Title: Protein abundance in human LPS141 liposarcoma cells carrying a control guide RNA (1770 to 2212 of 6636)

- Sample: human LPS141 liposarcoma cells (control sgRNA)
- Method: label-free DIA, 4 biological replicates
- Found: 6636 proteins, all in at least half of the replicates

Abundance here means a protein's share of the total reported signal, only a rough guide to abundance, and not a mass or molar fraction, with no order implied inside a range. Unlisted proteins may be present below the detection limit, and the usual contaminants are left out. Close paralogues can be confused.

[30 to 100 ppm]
Gene name,Protein name
AARS2,"Alanine--tRNA ligase, mitochondrial"
AASDHPPT,L-aminoadipate-semialdehyde dehydrogenase-phosphopantetheinyl transferase
ABI1,Abl interactor 1
ACO1,Cytoplasmic aconitate hydratase
ACOT9,"Acyl-coenzyme A thioesterase 9, mitochondrial"
ACSL1,Long-chain-fatty-acid--CoA ligase 1
ACY1,Aminoacylase-1
ACYP1,Acylphosphatase-1
ADPGK,ADP-dependent glucokinase
ADPRS,ADP-ribosylhydrolase ARH3
ADSL,Adenylosuccinate lyase
AFAP1,Actin filament-associated protein 1
AGAP2,"Arf-GAP with GTPase, ANK repeat and PH domain-containing protein 2"
AGK,"Acylglycerol kinase, mitochondrial"
AGL,Glycogen debranching enzyme
AK6,Adenylate kinase isoenzyme 6
AKAP13,A-kinase anchor protein 13
ALDH1B1,"Aldehyde dehydrogenase X, mitochondrial"
ALDH3A2,Aldehyde dehydrogenase family 3 member A2
AP1G1,AP-1 complex subunit gamma-1
AQR,RNA helicase aquarius
ARFIP1,Arfaptin-1
ARHGAP17,Rho GTPase-activating protein 17
ARHGEF7,Rho guanine nucleotide exchange factor 7
ARIH1,E3 ubiquitin-protein ligase ARIH1
ARL6IP1,ADP-ribosylation factor-like protein 6-interacting protein 1
ASF1B,Histone chaperone ASF1B
ATAD3A,ATPase family AAA domain-containing protein 3A
ATL3,Atlastin-3
ATP5MJ,"ATP synthase F(0) complex subunit j, mitochondrial"
ATP6V0D1,V-type proton ATPase subunit d 1
BABAM1,BRISC and BRCA1-A complex member 1
BACC1,BPTF-associated chromatin complex component 1
BAZ2A,Bromodomain adjacent to zinc finger domain protein 2A
BCAT2,"Branched-chain-amino-acid aminotransferase, mitochondrial"
BCL2L13,Bcl-2-like protein 13
BDH2,Dehydrogenase/reductase SDR family member 6
BLMH,Bleomycin hydrolase
BOD1L1,Biorientation of chromosomes in cell division protein 1-like 1
BPNT1,"3'(2'),5'-bisphosphate nucleotidase 1"
BROX,BRO1 domain-containing protein BROX
BZW2,eIF5-mimic protein 1
C19orf53,Leydig cell tumor 10 kDa protein homolog
CAB39,Calcium-binding protein 39
CAPZA2,F-actin-capping protein subunit alpha-2
CAT,Catalase
CAVIN3,Caveolae-associated protein 3
CBX5,Chromobox protein homolog 5
CCDC134,Coiled-coil domain-containing protein 134
CCDC47,PAT complex subunit CCDC47
CCDC86,Coiled-coil domain-containing protein 86
CD2BP2,CD2 antigen cytoplasmic tail-binding protein 2
CDS2,Phosphatidate cytidylyltransferase 2
CERS2,Ceramide synthase 2
CFDP1,Craniofacial development protein 1
CHLSN,Protein cholesin
CHTOP,Chromatin target of PRMT1 protein
CKAP5,Cytoskeleton-associated protein 5
CKS1B,Cyclin-dependent kinases regulatory subunit 1
CMSS1,Protein CMSS1
CNOT1,CCR4-NOT transcription complex subunit 1
COPG2,Coatomer subunit gamma-2
COPS7A,COP9 signalosome complex subunit 7a
COX17,Cytochrome c oxidase copper chaperone
CSK,Tyrosine-protein kinase CSK
CSNK2A2,Casein kinase II subunit alpha'
CSRP2,Cysteine and glycine-rich protein 2
CSTF1,Cleavage stimulation factor subunit 1
CSTF3,Cleavage stimulation factor subunit 3
CTR9,RNA polymerase-associated protein CTR9 homolog
CTSZ,Cathepsin Z
CUL3,Cullin-3
CUL4B,Cullin-4B
CUTC,Copper homeostasis protein cutC homolog
CYFIP1,Cytoplasmic FMR1-interacting protein 1
DAP,Death-associated protein 1
DDAH1,"N(G),N(G)-dimethylarginine dimethylaminohydrolase 1"
DDB2,DNA damage-binding protein 2
DDX23,Probable ATP-dependent RNA helicase DDX23
DFFA,DNA fragmentation factor subunit alpha
DHPS,Deoxyhypusine synthase
DNAJA1,DnaJ homolog subfamily A member 1
DOCK9,Dedicator of cytokinesis protein 9
DRG1,Developmentally-regulated GTP-binding protein 1
ECHDC1,Ethylmalonyl-CoA decarboxylase
ECI1,"Enoyl-CoA delta isomerase 1, mitochondrial"
EDC4,Enhancer of mRNA-decapping protein 4
EDIL3,EGF-like repeat and discoidin I-like domain-containing protein 3
EFNB1,Ephrin-B1
EHBP1,EH domain-binding protein 1
EIF2AK4,eIF-2-alpha kinase GCN2
EIF2B2,Translation initiation factor eIF2B subunit beta
EIF2B3,Translation initiation factor eIF2B subunit gamma
EIF2B5,Translation initiation factor eIF2B subunit epsilon
EMC2,ER membrane protein complex subunit 2
ENAH,Protein enabled homolog
ENOPH1,Enolase-phosphatase E1
EPB41,Protein 4.1
EPB41L3,Band 4.1-like protein 3
EPS15L1,Epidermal growth factor receptor substrate 15-like 1
ERCC5,DNA excision repair protein ERCC-5
ERGIC1,Endoplasmic reticulum-Golgi intermediate compartment protein 1
EVA1A,Protein eva-1 homolog A
F11R,Junctional adhesion molecule A
FAHD2A,"Oxaloacetate tautomerase FAHD2A, mitochondrial"
FAM114A2,Protein FAM114A2
FAM120A,Constitutive coactivator of PPAR-gamma-like protein 1
FAM162A,Protein FAM162A
FAM210A,Protein FAM210A
FAM98A,Protein FAM98A
FANCI,Fanconi anemia group I protein
FBXO22,F-box only protein 22
FIP1L1,Pre-mRNA 3'-end-processing factor FIP1
FLII,Protein flightless-1 homolog
FMR1,Fragile X messenger ribonucleoprotein 1
FOXK1,Forkhead box protein K1
FRK,Tyrosine-protein kinase FRK
FTO,Alpha-ketoglutarate-dependent dioxygenase FTO
FXR2,RNA-binding protein FXR2
GAA,Lysosomal alpha-glucosidase
GAMT,Guanidinoacetate N-methyltransferase
GAPVD1,GTPase-activating protein and VPS9 domain-containing protein 1
GATAD2A/GATAD2B,Transcriptional repressor p66-alpha
GGA1,ADP-ribosylation factor-binding protein GGA1
GIT2,ARF GTPase-activating protein GIT2
GLRX5,"Glutaredoxin-related protein 5, mitochondrial"
GMPPA,Mannose-1-phosphate guanylyltransferase regulatory subunit alpha
GNA13,Guanine nucleotide-binding protein subunit alpha-13
GNAO1,Guanine nucleotide-binding protein G(o) subunit alpha
GNL1,Guanine nucleotide-binding protein-like 1
GNL2,Nucleolar GTP-binding protein 2
GNL3L,Guanine nucleotide-binding protein-like 3-like protein
GRHPR,Glyoxylate reductase/hydroxypyruvate reductase
GSTK1,Glutathione S-transferase kappa 1
GTF2B,Transcription initiation factor IIB
GTF2F1,General transcription factor IIF subunit 1
GTF2I,General transcription factor II-I
HACD2,Very-long-chain (3R)-3-hydroxyacyl-CoA dehydratase 2
HAGH,"Hydroxyacylglutathione hydrolase, mitochondrial"
HDAC2,Histone deacetylase 2
HEATR1,HEAT repeat-containing protein 1
HERC2,E3 ubiquitin-protein ligase HERC2
HERC4,Probable E3 ubiquitin-protein ligase HERC4
HIP1/HIP1R,Huntingtin-interacting protein 1
HLTF,Helicase-like transcription factor
HPCAL1,Hippocalcin-like protein 1
HTRA2,"Serine protease HTRA2, mitochondrial"
IARS2,"Isoleucine--tRNA ligase, mitochondrial"
IDE,Insulin-degrading enzyme
IDH3G,"Isocitrate dehydrogenase [NAD] subunit gamma, mitochondrial"
IDI1,Isopentenyl-diphosphate Delta-isomerase 1
IGF2R,Cation-independent mannose-6-phosphate receptor
IKBKG,NF-kappa-B essential modulator
IMP3,U3 small nucleolar ribonucleoprotein protein IMP3
IMP4,U3 small nucleolar ribonucleoprotein protein IMP4
IPO9,Importin-9
IRF3,Interferon regulatory factor 3
IRS2,Insulin receptor substrate 2
ITGB2,Integrin beta-2
ITGB3,Integrin beta-3
ITPA,Inosine triphosphate pyrophosphatase
JAGN1,Protein jagunal homolog 1
JUP,Junction plakoglobin
KAT7,Histone acetyltransferase KAT7
KDSR,3-ketodihydrosphingosine reductase
KHDRBS3,"KH domain-containing, RNA-binding, signal transduction-associated protein 3"
KIF2C,Kinesin-like protein KIF2C
KIF4A,Chromosome-associated kinesin KIF4A
KRR1,KRR1 small subunit processome component homolog
KYAT3,Kynurenine--oxoglutarate transaminase 3
LACTB,"Serine beta-lactamase-like protein LACTB, mitochondrial"
LAMTOR2,Ragulator complex protein LAMTOR2
LCLAT1,Lysocardiolipin acyltransferase 1
LETM1,Mitochondrial proton/calcium exchanger protein
LGALS3,Galectin-3
LGALS3BP,Galectin-3-binding protein
LLPH,Protein LLP homolog
LMO3,LIM domain only protein 3
LNPK,Endoplasmic reticulum junction formation protein lunapark
LPCAT3,Lysophospholipid acyltransferase 5
LRRC20,Leucine-rich repeat-containing protein 20
LRRFIP1,Leucine-rich repeat flightless-interacting protein 1
LSM14A,Protein LSM14 homolog A
LSM2,U6 snRNA-associated Sm-like protein LSm2
LYRM7,Complex III assembly factor LYRM7
MAP1S,Microtubule-associated protein 1S
MAP7D1,MAP7 domain-containing protein 1
MAPK14,Mitogen-activated protein kinase 14
MAPRE3,Microtubule-associated protein RP/EB family member 3
MBD3,Methyl-CpG-binding domain protein 3
MCMBP,Mini-chromosome maintenance complex-binding protein
MCRIP1,Mapk-regulated corepressor-interacting protein 1
MECR,"Enoyl-[acyl-carrier-protein] reductase, mitochondrial"
METTL1,tRNA (guanine-N(7)-)-methyltransferase
MICOS13,MICOS complex subunit MIC13
MIEN1,Migration and invasion enhancer 1
MORC3,MORC family CW-type zinc finger protein 3
MORF4L2,Mortality factor 4-like protein 2
MOV10,Helicase MOV-10
MPI,Mannose-6-phosphate isomerase
MPRIP,Myosin phosphatase Rho-interacting protein
MRC2,C-type mannose receptor 2
MRPL46,Large ribosomal subunit protein mL46
MTAP,S-methyl-5'-thioadenosine phosphorylase
MTFP1,Mitochondrial fission process protein 1
MTHFD1L,"Monofunctional C1-tetrahydrofolate synthase, mitochondrial"
MTX2,Metaxin-2
MYO6,Unconventional myosin-VI
MYO9B,Unconventional myosin-IXb
NAE1,NEDD8-activating enzyme E1 regulatory subunit
NCK1,SH2/SH3 adapter protein NCK1
NCOA5,Nuclear receptor coactivator 5
NDC1,Nucleoporin NDC1
NDUFA13,NADH dehydrogenase [ubiquinone] 1 alpha subcomplex subunit 13
NDUFB6,NADH dehydrogenase [ubiquinone] 1 beta subcomplex subunit 6
NECAP2,Adaptin ear-binding coat-associated protein 2
NEDD4/NEDD4L,E3 ubiquitin-protein ligase NEDD4
NEXN,Nexilin
NFKB2,Nuclear factor NF-kappa-B p100 subunit
NHLRC2,NHL repeat-containing protein 2
NHP2,H/ACA ribonucleoprotein complex subunit 2
NIT2,Omega-amidase NIT2
NOP10,H/ACA ribonucleoprotein complex subunit 3
NOSIP,Nitric oxide synthase-interacting protein
NPTN,Neuroplastin
NSA2,Ribosome biogenesis protein NSA2 homolog
NT5C,"5'(3')-deoxyribonucleotidase, cytosolic type"
NT5C2,Cytosolic purine 5'-nucleotidase
NT5E,5'-nucleotidase
NTMT1,N-terminal Xaa-Pro-Lys N-methyltransferase 1
NTPCR,Cancer-related nucleoside-triphosphatase
NUBP1,Cytosolic Fe-S cluster assembly factor NUBP1
NUDT1,Oxidized purine nucleoside triphosphate hydrolase
NUDT3,Diphosphoinositol polyphosphate phosphohydrolase 1
NUP153,Nuclear pore complex protein Nup153
NUP160,Nuclear pore complex protein Nup160
NUP43,Nucleoporin Nup43
NUP50,Nuclear pore complex protein Nup50
NUP54,Nucleoporin p54
NUP98,Nuclear pore complex protein Nup98-Nup96
OCIAD1,OCIA domain-containing protein 1
OGFR,Opioid growth factor receptor
ORMDL3,ORM1-like protein 3
OS9,Protein OS-9
OSBP,Oxysterol-binding protein 1
OSGEP,tRNA N6-adenosine threonylcarbamoyltransferase
P3H3,Prolyl 3-hydroxylase 3
P3H4,Endoplasmic reticulum protein SC65
PAFAH1B2,Platelet-activating factor acetylhydrolase IB subunit alpha2
PAK4,Serine/threonine-protein kinase PAK 4
PAM16,Mitochondrial import inner membrane translocase subunit TIM16
PARP10,Protein mono-ADP-ribosyltransferase PARP10
PAWR,PRKC apoptosis WT1 regulator protein
PC,"Pyruvate carboxylase, mitochondrial"
PCYOX1,Prenylcysteine oxidase 1
PCYT1A,Choline-phosphate cytidylyltransferase A
PDXK,Pyridoxal kinase
PEF1,Peflin
PELO,Protein pelota homolog
PGP,Glycerol-3-phosphate phosphatase
PIGT,GPI-anchor transamidase component PIGT
PIN1,Peptidyl-prolyl cis-trans isomerase NIMA-interacting 1
PLPBP,Pyridoxal phosphate homeostasis protein
PML,Protein PML
PMPCB,Mitochondrial-processing peptidase subunit beta
PNPO,Pyridoxine-5'-phosphate oxidase
POLDIP3,Polymerase delta-interacting protein 3
POLG,DNA polymerase subunit gamma-1
POLR1G,DNA-directed RNA polymerase I subunit RPA34
POLR2L,"DNA-directed RNA polymerases I, II, and III subunit RPABC5"
POP1,Ribonucleases P/MRP protein subunit POP1
POR,NADPH--cytochrome P450 reductase
PPFIA1,Liprin-alpha-1
PPIF,"Peptidyl-prolyl cis-trans isomerase F, mitochondrial"
PPP1R18,Phostensin
PPP2CA,Serine/threonine-protein phosphatase 2A catalytic subunit alpha isoform
PPP2R5C/PPP2R5D,Serine/threonine-protein phosphatase 2A 56 kDa regulatory subunit gamma isoform
PPP4C,Serine/threonine-protein phosphatase 4 catalytic subunit
PPP6C,Serine/threonine-protein phosphatase 6 catalytic subunit
PPT1,Palmitoyl-protein thioesterase 1
PREP,Prolyl endopeptidase
PRKRA,Interferon-inducible double-stranded RNA-dependent protein kinase activator A
PRNP,Major prion protein
PRPF3,U4/U6 small nuclear ribonucleoprotein Prp3
PRPF38A,Pre-mRNA-splicing factor 38A
PRPF4,U4/U6 small nuclear ribonucleoprotein Prp4
PRRC1,Protein PRRC1
PSMB8,Proteasome subunit beta type-8
PSMD10,26S proteasome non-ATPase regulatory subunit 10
PSMG1,Proteasome assembly chaperone 1
PTK2,Focal adhesion kinase 1
PTRHD1,Putative peptidyl-tRNA hydrolase PTRHD1
PUM1/PUM2,Pumilio homolog 1
PVR,Poliovirus receptor
PWP2,Periodic tryptophan protein 2 homolog
PYCR2,Pyrroline-5-carboxylate reductase 2
PYM1,Partner of Y14 and mago
Q6ZSR9,Uncharacterized protein FLJ45252
RAB12,Ras-related protein Rab-12
RAB23,Ras-related protein Rab-23
RAB32,Ras-related protein Rab-32
RAB6B,Ras-related protein Rab-6B
RABGGTA,Geranylgeranyl transferase type-2 subunit alpha
RAC1,Ras-related C3 botulinum toxin substrate 1
RAE1,mRNA export factor RAE1
RALB,Ras-related protein Ral-B
RAP1GDS1,Rap1 GTPase-GDP dissociation stimulator 1
RAVER1,Ribonucleoprotein PTB-binding 1
RBBP5,Retinoblastoma-binding protein 5
RBM19,Probable RNA-binding protein 19
RBM26/RBM27,RNA-binding protein 26
RBM3,RNA-binding protein 3
RBM42,RNA-binding protein 42
RCN3,Reticulocalbin-3
RFC4,Replication factor C subunit 4
RFC5,Replication factor C subunit 5
RFT1,Man(5)GlcNAc(2)-PP-dolichol translocation protein RFT1
RFTN1,Raftlin
RHEB,GTP-binding protein Rheb
RHOT2,Mitochondrial Rho GTPase 2
RMDN1,Regulator of microtubule dynamics protein 1
RNF114,E3 ubiquitin-protein ligase RNF114
RNF14,E3 ubiquitin-protein ligase RNF14
ROCK2,Rho-associated protein kinase 2
RPA3,Replication protein A 14 kDa subunit
RPAP3,RNA polymerase II-associated protein 3
RPF2,Ribosome production factor 2 homolog
RRAS,Ras-related protein R-Ras
RRAS2,Ras-related protein R-Ras2
RRP1,Ribosomal RNA processing protein 1 homolog A
RRP12,RRP12-like protein
RRP1B,Ribosomal RNA processing protein 1 homolog B
RTF1,RNA polymerase-associated protein RTF1 homolog
RTN1,Reticulon-1
SAMM50,Sorting and assembly machinery component 50 homolog
SAP30BP,SAP30-binding protein
SCAMP2,Secretory carrier-associated membrane protein 2
SCARB2,Lysosome membrane protein 2
SCD,Stearoyl-CoA desaturase
SCRN2,Secernin-2
SDF2L1,Stromal cell-derived factor 2-like protein 1
SDF4,45 kDa calcium-binding protein
SEC23B,Protein transport protein Sec23B
SEC24D,Protein transport protein Sec24D
SEC63,Translocation protein SEC63 homolog
SEH1L,Nucleoporin SEH1
SELENOH,Selenoprotein H
SEPHS1,"Selenide, water dikinase 1"
SF3B4,Splicing factor 3B subunit 4
SFN,14-3-3 protein sigma
SFXN3,Sideroflexin-3
SGPL1,Sphingosine-1-phosphate lyase 1
SH3GLB1,Endophilin-B1
SH3GLB2,Endophilin-B2
SIRT5,"NAD-dependent protein deacylase sirtuin-5, mitochondrial"
SLC12A2,Solute carrier family 12 member 2
SLC25A13,"Electrogenic aspartate/glutamate antiporter SLC25A13, mitochondrial"
SLC7A1,High affinity cationic amino acid transporter 1
SMARCA1,SWI/SNF-related matrix-associated actin-dependent regulator of chromatin subfamily A member 1
SMARCC1,SWI/SNF complex subunit SMARCC1
SMARCC2,SWI/SNF complex subunit SMARCC2
SNW1,SNW domain-containing protein 1
SPAG7,Sperm-associated antigen 7
SPART,Spartin
SPEN,Msx2-interacting protein
SPR,Sepiapterin reductase
SPRY4,Protein sprouty homolog 4
SRFBP1,Serum response factor-binding protein 1
SRSF4,Serine/arginine-rich splicing factor 4
SSU72,RNA polymerase II subunit A C-terminal domain phosphatase SSU72
STAG2,Cohesin subunit SA-2
STAM,Signal transducing adapter molecule 1
STAT3,Signal transducer and activator of transcription 3
STAU1,Double-stranded RNA-binding protein Staufen homolog 1
STING1,Stimulator of interferon genes protein
STK10,Serine/threonine-protein kinase 10
STRN,Striatin
STRN4,Striatin-4
SUGP2,SURP and G-patch domain-containing protein 2
SUPT5H,Transcription elongation factor SPT5
SWAP70,Switch-associated protein 70
TATDN1,Deoxyribonuclease TATDN1
TAX1BP3,Tax1-binding protein 3
TBC1D2B,TBC1 domain family member 2B
TBC1D9B,TBC1 domain family member 9B
TBL1XR1,F-box-like/WD repeat-containing protein TBL1XR1
TFAM,"Transcription factor A, mitochondrial"
THBS1,Thrombospondin-1
THG1L,Probable tRNA(His) guanylyltransferase
THOC3,THO complex subunit 3
THUMPD1,THUMP domain-containing protein 1
TIMM44,Mitochondrial import inner membrane translocase subunit TIM44
TJP2,Tight junction protein 2
TK1,"Thymidine kinase, cytosolic"
TLE3,Transducin-like enhancer protein 3
TLE5,TLE family member 5
TLN2,Talin-2
TM9SF4,Transmembrane 9 superfamily member 4
TMED4,Transmembrane emp24 domain-containing protein 4
TMED5,Transmembrane emp24 domain-containing protein 5
TMEM123,Porimin
TMEM167A,Protein kish-A
TNRC6B,Trinucleotide repeat-containing gene 6B protein
TOE1,Target of EGR1 protein 1
TOP2B,DNA topoisomerase 2-beta
TP53I3,Quinone oxidoreductase PIG3
TRIM21,E3 ubiquitin-protein ligase TRIM21
TRMT10C,tRNA methyltransferase 10 homolog C
TSNAX,Translin-associated protein X
TTC4,Tetratricopeptide repeat protein 4
TUT1,Speckle targeted PIP5K1A-regulated poly(A) polymerase
TXNL1,Thioredoxin-like protein 1
UBA3,NEDD8-activating enzyme E1 catalytic subunit
UBA5,Ubiquitin-like modifier-activating enzyme 5
UBE2D1,Ubiquitin-conjugating enzyme E2 D1
UBE2G2,Ubiquitin-conjugating enzyme E2 G2
UBE2T,Ubiquitin-conjugating enzyme E2 T
UFM1,Ubiquitin-fold modifier 1
UGDH,UDP-glucose 6-dehydrogenase
UMPS,Uridine 5'-monophosphate synthase
UNC45A,Protein unc-45 homolog A
UQCR10,Cytochrome b-c1 complex subunit 9
UQCRH,"Cytochrome b-c1 complex subunit 6, mitochondrial"
USP10,Ubiquitin carboxyl-terminal hydrolase 10
UTP3,Something about silencing protein 10
VPS4A,Vacuolar protein sorting-associated protein 4A
WDFY1,WD repeat and FYVE domain-containing protein 1
WDR18,WD repeat-containing protein 18
WDR43,WD repeat-containing protein 43
WDR5,WD repeat-containing protein 5
XPNPEP1,Xaa-Pro aminopeptidase 1
XRCC1,DNA repair protein XRCC1
YKT6,Synaptobrevin homolog YKT6
YTHDC2,3'-5' RNA helicase YTHDC2
YTHDF3,YTH domain-containing family protein 3
YY1,Transcriptional repressor protein YY1
ZC3H15,Zinc finger CCCH domain-containing protein 15
ZFR,Zinc finger RNA-binding protein
ZNF25/ZNF248,Zinc finger protein 25
ZNF326,DBIRD complex subunit ZNF326
ZNF622,Cytoplasmic 60S subunit biogenesis factor ZNF622
ZNF638,Zinc finger protein 638
ZNRD2,Protein ZNRD2